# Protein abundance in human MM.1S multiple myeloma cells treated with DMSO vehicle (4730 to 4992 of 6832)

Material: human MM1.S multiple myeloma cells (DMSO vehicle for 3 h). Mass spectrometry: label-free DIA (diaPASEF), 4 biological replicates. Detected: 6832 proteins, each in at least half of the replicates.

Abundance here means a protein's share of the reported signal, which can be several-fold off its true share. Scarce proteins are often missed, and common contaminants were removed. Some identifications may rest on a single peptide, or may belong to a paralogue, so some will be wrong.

symbol	accession	protein name	abundance (ppm)
PVR	P15151	Poliovirus receptor	17
TRNAU1AP	Q9NX07	tRNA selenocysteine 1-associated protein 1	17
WDR89	Q96FK6	WD repeat-containing protein 89	17
COG3	Q96JB2	Conserved oligomeric Golgi complex subunit 3	17
MED27	Q6P2C8	Mediator of RNA polymerase II transcription subunit 27	17
ATN1	P54259	Atrophin-1	17
ACTR8	Q9H981	Actin-related protein 8	17
PYGO2	Q9BRQ0	Pygopus homolog 2	17
EMC7	Q9NPA0	Endoplasmic reticulum membrane protein complex subunit 7	17
CANT1	Q8WVQ1	Soluble calcium-activated nucleotidase 1	17
ATP8B2	P98198	Phospholipid-transporting ATPase ID	17
UQCC4	Q4G0I0	Ubiquinol-cytochrome c reductase complex assembly factor 4	17
TMEM168	Q9H0V1	Transmembrane protein 168	17
SFSWAP	Q12872	Splicing factor, suppressor of white-apricot homolog	17
TPPP	O94811	Tubulin polymerization-promoting protein	17
TOR1B	O14657	Torsin-1B	17
IL6R	P08887	Interleukin-6 receptor subunit alpha	17
MRPL42	Q9Y6G3	Large ribosomal subunit protein mL42	17
ALKBH2	Q6NS38	DNA oxidative demethylase ALKBH2	17
MMADHC	Q9H3L0	Cobalamin trafficking protein CblD	17
BOLA3	Q53S33	BolA-like protein 3	17
ZCCHC17	Q9NP64	Zinc finger CCHC domain-containing protein 17	17
RNASEH1	O60930	Ribonuclease H1	17
CWF19L2	Q2TBE0	CWF19-like protein 2	17
RFX1	P22670	MHC class II regulatory factor RFX1	17
ATXN3	P54252	Ataxin-3	16
GNAQ	P50148	Guanine nucleotide-binding protein G(q) subunit alpha	16
STK25	O00506	Serine/threonine-protein kinase 25	16
CMSS1	Q9BQ75	Protein CMSS1	16
MED8	Q96G25	Mediator of RNA polymerase II transcription subunit 8	16
CEP44	Q9C0F1	Centrosomal protein of 44 kDa	16
CETN2	P41208	Centrin-2	16
BAG5	Q9UL15	BAG family molecular chaperone regulator 5	16
TPRN	Q4KMQ1	Taperin	16
HERC5	Q9UII4	E3 ISG15--protein ligase HERC5	16
NSMCE1	Q8WV22	Non-structural maintenance of chromosomes element 1 homolog	16
APOD	P05090	Apolipoprotein D	16
ELP6	Q0PNE2	Elongator complex protein 6	16
CENPM	Q9NSP4	Centromere protein M	16
C2orf76	Q3KRA6	UPF0538 protein C2orf76	16
HTT	P42858	Huntingtin	16
AKT1S1	Q96B36	Proline-rich AKT1 substrate 1	16
KANK1	Q14678	KN motif and ankyrin repeat domain-containing protein 1	16
GPS2	Q13227	G protein pathway suppressor 2	16
MRS2	Q9HD23	Magnesium transporter MRS2 homolog, mitochondrial	16
RETSAT	Q6NUM9	All-trans-retinol 13,14-reductase	16
SLC7A1	P30825	High affinity cationic amino acid transporter 1	16
DCP1B	Q8IZD4	mRNA-decapping enzyme 1B	16
ANKRD54	Q6NXT1	Ankyrin repeat domain-containing protein 54	16
PLIN2	Q99541	Perilipin-2	16
FADD	Q13158	FAS-associated death domain protein	16
TNFAIP8	O95379	Tumor necrosis factor alpha-induced protein 8	16
CARD11	Q9BXL7	Caspase recruitment domain-containing protein 11	16
MTMR10	Q9NXD2	Myotubularin-related protein 10	16
ARMC10	Q8N2F6	Armadillo repeat-containing protein 10	16
MANBA	O00462	Beta-mannosidase	16
PIK3C2A	O00443	Phosphatidylinositol 4-phosphate 3-kinase C2 domain-containing subunit alpha	16
CEP350	Q5VT06	Centrosome-associated protein 350	16
TDRD3	Q9H7E2	Tudor domain-containing protein 3	16
ANAPC16	Q96DE5	Anaphase-promoting complex subunit 16	16
MED19	A0JLT2	Mediator of RNA polymerase II transcription subunit 19	16
TIMM29	Q9BSF4	Mitochondrial import inner membrane translocase subunit Tim29	16
MIOS	Q9NXC5	GATOR2 complex protein MIOS	16
ISCA2	Q86U28	Iron-sulfur cluster assembly 2 homolog, mitochondrial	16
INO80E	Q8NBZ0	INO80 complex subunit E	16
TOMM40L	Q969M1	Mitochondrial import receptor subunit TOM40B	16
NUSAP1	Q9BXS6	Nucleolar and spindle-associated protein 1	16
TNIP1	Q15025	TNFAIP3-interacting protein 1	16
TJP1	Q07157	Tight junction protein 1	16
PTRH1	Q86Y79	Peptidyl-tRNA hydrolase	16
NIBAN1	Q9BZQ8	Protein Niban 1	16
INPP5K	Q9BT40	Inositol polyphosphate 5-phosphatase K	16
MSMO1	Q15800	Methylsterol monooxygenase 1	16
LAMP5	Q9UJQ1	Lysosome-associated membrane glycoprotein 5	16
METTL5	Q9NRN9	rRNA N(6)-adenosine-methyltransferase METTL5	16
ATG9A	Q7Z3C6	Autophagy-related protein 9A	16
ARHGAP15	Q53QZ3	Rho GTPase-activating protein 15	16
CDC45	O75419	Cell division control protein 45 homolog	16
TTK	P33981	Dual specificity protein kinase TTK	16
RNASET2	O00584	Ribonuclease T2	16
SULF2	Q8IWU5	Extracellular sulfatase Sulf-2	16
FCSK	Q8N0W3	L-fucose kinase	16
EXOG	Q9Y2C4	Nuclease EXOG, mitochondrial	16
PCBD2	Q9H0N5	Pterin-4-alpha-carbinolamine dehydratase 2	16
GLRX5	Q86SX6	Glutaredoxin-related protein 5, mitochondrial	16
ZNF687	Q8N1G0	Zinc finger protein 687	16
CHMP6	Q96FZ7	Charged multivesicular body protein 6	16
ACBD5	Q5T8D3	Acyl-CoA-binding domain-containing protein 5	16
SPIN1	Q9Y657	Spindlin-1	16
ITGAV	P06756	Integrin alpha-V	16
SENP1	Q9P0U3	Sentrin-specific protease 1	16
MAP4K4	O95819	Mitogen-activated protein kinase kinase kinase kinase 4	16
TRIP11	Q15643	Thyroid receptor-interacting protein 11	16
BUB1B	O60566	Mitotic checkpoint serine/threonine-protein kinase BUB1 beta	16
SLC38A9	Q8NBW4	Neutral amino acid transporter 9	16
EVL	Q9UI08	Ena/VASP-like protein	16
ESS2	Q96DF8	Splicing factor ESS-2 homolog	16
WEE1	P30291	Wee1-like protein kinase	16
SOWAHC	Q53LP3	Ankyrin repeat domain-containing protein SOWAHC	16
TRAT1	Q6PIZ9	T-cell receptor-associated transmembrane adapter 1	16
EZH2	Q15910	Histone-lysine N-methyltransferase EZH2	16
SNX15	Q9NRS6	Sorting nexin-15	16
MND1	Q9BWT6	Meiotic nuclear division protein 1 homolog	16
DUS2	Q9NX74	tRNA-dihydrouridine(20) synthase [NAD(P)+]-like	16
KIF15	Q9NS87	Kinesin-like protein KIF15	16
ZNF143	P52747	Zinc finger protein 143	16
PDRG1	Q9NUG6	p53 and DNA damage-regulated protein 1	16
HMG20A	Q9NP66	High mobility group protein 20A	16
CENPE	Q02224	Centromere-associated protein E	16
SIRT6	Q8N6T7	NAD-dependent protein deacylase sirtuin-6	16
SLC5A6	Q9Y289	Sodium-dependent multivitamin transporter	16
L2HGDH	Q9H9P8	L-2-hydroxyglutarate dehydrogenase, mitochondrial	16
ZC3H12A	Q5D1E8	Endoribonuclease ZC3H12A	16
GOLGA7	Q7Z5G4	Golgin subfamily A member 7	16
USP36	Q9P275	Ubiquitin carboxyl-terminal hydrolase 36	16
KIF3A	Q9Y496	Kinesin-like protein KIF3A	16
CHM	P24386	Rab proteins geranylgeranyltransferase component A 1	16
PUS7L	Q9H0K6	Pseudouridylate synthase PUS7L	16
TXNIP	Q9H3M7	Thioredoxin-interacting protein	16
MRPS14	O60783	Small ribosomal subunit protein uS14m	16
RNF185	Q96GF1	E3 ubiquitin-protein ligase RNF185	16
MICOS10	Q5TGZ0	MICOS complex subunit MIC10	16
B3GALT6	Q96L58	Beta-1,3-galactosyltransferase 6	16
PEX19	P40855	Peroxisomal biogenesis factor 19	16
INTS7	Q9NVH2	Integrator complex subunit 7	16
RBM15B	Q8NDT2	Putative RNA-binding protein 15B	16
SNX30	Q5VWJ9	Sorting nexin-30	16
TNK2	Q07912	Activated CDC42 kinase 1	16
C11orf96	Q7Z7L8	Uncharacterized protein C11orf96	16
CDK4	P11802	Cyclin-dependent kinase 4	15
FOXK2	Q01167	Forkhead box protein K2	15
ADAM12	O43184	Disintegrin and metalloproteinase domain-containing protein 12	15
PRDM1	O75626	PR domain zinc finger protein 1	15
GCFC2	P16383	Intron Large complex component GCFC2	15
LMBRD2	Q68DH5	G-protein coupled receptor-associated protein LMBRD2	15
KCMF1	Q9P0J7	E3 ubiquitin-protein ligase KCMF1	15
GDE1	Q9NZC3	Glycerophosphodiester phosphodiesterase 1	15
CDK5RAP1	Q96SZ6	Mitochondrial tRNA methylthiotransferase CDK5RAP1	15
LENG8	Q96PV6	Leukocyte receptor cluster member 8	15
ATG4A	Q8WYN0	Cysteine protease ATG4A	15
SLC35A2	P78381	UDP-galactose translocator	15
EPDR1	Q9UM22	Mammalian ependymin-related protein 1	15
TM9SF1	O15321	Transmembrane 9 superfamily member 1	15
ARL2	P36404	ADP-ribosylation factor-like protein 2	15
REEP4	Q9H6H4	Receptor expression-enhancing protein 4	15
CRTAP	O75718	Cartilage-associated protein	15
ZMYM3	Q14202	Zinc finger MYM-type protein 3	15
MCU	Q8NE86	Calcium uniporter protein, mitochondrial	15
FOXP1	Q9H334	Forkhead box protein P1	15
STX3	Q13277	Syntaxin-3	15
ITFG1	Q8TB96	T-cell immunomodulatory protein	15
ANAPC10	Q9UM13	Anaphase-promoting complex subunit 10	15
NSMCE3	Q96MG7	Non-structural maintenance of chromosomes element 3 homolog	15
ACTR5	Q9H9F9	Actin-related protein 5	15
COG7	P83436	Conserved oligomeric Golgi complex subunit 7	15
TRIM4	Q9C037	E3 ubiquitin-protein ligase TRIM4	15
SUMF1	Q8NBK3	Formylglycine-generating enzyme	15
COG6	Q9Y2V7	Conserved oligomeric Golgi complex subunit 6	15
FMC1	Q96HJ9	Protein FMC1 homolog	15
CREBBP	Q92793	CREB-binding protein	15
PARP10	Q53GL7	Protein mono-ADP-ribosyltransferase PARP10	15
TMEM38B	Q9NVV0	Trimeric intracellular cation channel type B	15
PPFIBP2	Q8ND30	Liprin-beta-2	15
FBXW2	Q9UKT8	F-box/WD repeat-containing protein 2	15
PIEZO1	Q92508	Piezo-type mechanosensitive ion channel component 1	15
ZNF24	P17028	Zinc finger protein 24	15
METTL17	Q9H7H0	Ribosome assembly protein METTL17, mitochondrial	15
HEMK2	Q9Y5N5	Methyltransferase HEMK2	15
RALBP1	Q15311	RalA-binding protein 1	15
MAX	P61244	Protein max	15
NAA38	Q9BRA0	N-alpha-acetyltransferase 38, NatC auxiliary subunit	15
SETDB1	Q15047	Histone-lysine N-methyltransferase SETDB1	15
FBXW11	Q9UKB1	F-box/WD repeat-containing protein 11	15
PSEN1	P49768	Presenilin-1	15
BSDC1	Q9NW68	BSD domain-containing protein 1	15
CWC22	Q9HCG8	Pre-mRNA-splicing factor CWC22 homolog	15
HEXIM1	O94992	Protein HEXIM1	15
DYM	Q7RTS9	Dymeclin	15
DOLPP1	Q86YN1	Dolichyldiphosphatase 1	15
BTBD2	Q9BX70	BTB/POZ domain-containing protein 2	15
GOLGA4	Q13439	Golgin subfamily A member 4	15
C1orf50	Q9BV19	Uncharacterized protein C1orf50	15
LRSAM1	Q6UWE0	E3 ubiquitin-protein ligase LRSAM1	15
GTF2A2	P52657	Transcription initiation factor IIA subunit 2	15
POP1	Q99575	Ribonucleases P/MRP protein subunit POP1	15
TRAPPC11	Q7Z392	Trafficking protein particle complex subunit 11	15
COG4	Q9H9E3	Conserved oligomeric Golgi complex subunit 4	15
STAT6	P42226	Signal transducer and activator of transcription 6	15
GPATCH8	Q9UKJ3	G patch domain-containing protein 8	15
TMEM209	Q96SK2	Transmembrane protein 209	15
UBAC1	Q9BSL1	Ubiquitin-associated domain-containing protein 1	15
PMS2	P54278	Mismatch repair endonuclease PMS2	15
GLMP	Q8WWB7	Glycosylated lysosomal membrane protein	15
HSCB	Q8IWL3	Iron-sulfur cluster co-chaperone protein HscB	15
CTSL	P07711	Procathepsin L	15
RNF121	Q9H920	E3 ubiquitin ligase RNF121	15
SERINC1	Q9NRX5	Serine incorporator 1	15
RBKS	Q9H477	Ribokinase	15
SLC12A2	P55011	Solute carrier family 12 member 2	15
THTPA	Q9BU02	Thiamine-triphosphatase	15
TCF3	P15923	Transcription factor E2-alpha	15
MITD1	Q8WV92	MIT domain-containing protein 1	15
WDR73	Q6P4I2	Integrator complex assembly factor WDR73	15
PHYKPL	Q8IUZ5	5-phosphohydroxy-L-lysine phospho-lyase	15
UIMC1	Q96RL1	BRCA1-A complex subunit RAP80	15
SIAE	Q9HAT2	Sialate O-acetylesterase	15
MAF1	Q9H063	Repressor of RNA polymerase III transcription MAF1 homolog	15
SLC25A46	Q96AG3	Mitochondrial outer membrane protein SLC25A46	15
RMND5A	Q9H871	E3 ubiquitin-protein transferase RMND5A	15
NABP2	Q9BQ15	SOSS complex subunit B1	15
ZNHIT3	Q15649	Zinc finger HIT domain-containing protein 3	15
P2RX7	Q99572	P2X purinoceptor 7	15
CCNT1	O60563	Cyclin-T1	15
NCOA3	Q9Y6Q9	Nuclear receptor coactivator 3	15
VHL	P40337	von Hippel-Lindau disease tumor suppressor	15
ZWINT	O95229	Outer kinetochore KNL1 complex subunit ZWINT	15
ZBTB38	Q8NAP3	Zinc finger and BTB domain-containing protein 38	15
TNRC6B	Q9UPQ9	Trinucleotide repeat-containing gene 6B protein	15
THEM6	Q8WUY1	Protein THEM6	14
BMI1	P35226	Polycomb complex protein BMI-1	14
STX8	Q9UNK0	Syntaxin-8	14
TSEN54	Q7Z6J9	tRNA-splicing endonuclease subunit Sen54	14
RLIG1	Q8N999	RNA ligase 1	14
NR2C2	P49116	Nuclear receptor subfamily 2 group C member 2	14
EXOC6	Q8TAG9	Exocyst complex component 6	14
PIAS2	O75928	E3 SUMO-protein ligase PIAS2	14
GTF3C6	Q969F1	General transcription factor 3C polypeptide 6	14
KRIT1	O00522	Krev interaction trapped protein 1	14
TMBIM1	Q969X1	Protein lifeguard 3	14
POP5	Q969H6	Ribonuclease P/MRP protein subunit POP5	14
VIRMA	Q69YN4	Protein virilizer homolog	14
WDR83	Q9BRX9	WD repeat domain-containing protein 83	14
COQ3	Q9NZJ6	Ubiquinone biosynthesis O-methyltransferase, mitochondrial	14
CHML	P26374	Rab proteins geranylgeranyltransferase component A 2	14
NCOA6	Q14686	Nuclear receptor coactivator 6	14
MED24	O75448	Mediator of RNA polymerase II transcription subunit 24	14
ELAC1	Q9H777	Zinc phosphodiesterase ELAC protein 1	14
EMC8	O43402	ER membrane protein complex subunit 8	14
DIPK2A	Q8NDZ4	Divergent protein kinase domain 2A	14
TMEM68	Q96MH6	DGAT1/2-independent enzyme synthesizing storage lipids	14
WDR81	Q562E7	WD repeat-containing protein 81	14
C5orf24	Q7Z6I8	UPF0461 protein C5orf24	14
ARB2A	Q8WUF8	Cotranscriptional regulator ARB2A	14
B3GAT3	O94766	Galactosylgalactosylxylosylprotein 3-beta-glucuronosyltransferase 3	14
TRAPPC12	Q8WVT3	Trafficking protein particle complex subunit 12	14
ABTB1	Q969K4	Ankyrin repeat and BTB/POZ domain-containing protein 1	14
QSOX2	Q6ZRP7	Sulfhydryl oxidase 2	14
LDLR	P01130	Low-density lipoprotein receptor	14
DYNLT3	P51808	Dynein light chain Tctex-type 3	14
GPC1	P35052	Glypican-1	14
FAM76B	Q5HYJ3	Protein FAM76B	14
FCHSD2	O94868	F-BAR and double SH3 domains protein 2	14
ANAPC15	P60006	Anaphase-promoting complex subunit 15	14
FBXO4	Q9UKT5	F-box only protein 4	14
YPEL5	P62699	Protein yippee-like 5	14
MPLKIP	Q8TAP9	M-phase-specific PLK1-interacting protein	14
RPUSD3	Q6P087	Mitochondrial mRNA pseudouridine synthase RPUSD3	14
NEPRO	Q6NW34	Nucleolus and neural progenitor protein	14
B4GALT7	Q9UBV7	Beta-1,4-galactosyltransferase 7	14
TMSB10	P63313	Thymosin beta-10	14
PARVB	Q9HBI1	Beta-parvin	14
SLC30A9	Q6PML9	Proton-coupled zinc antiporter SLC30A9, mitochondrial	14
CCDC102A	Q96A19	Coiled-coil domain-containing protein 102A	14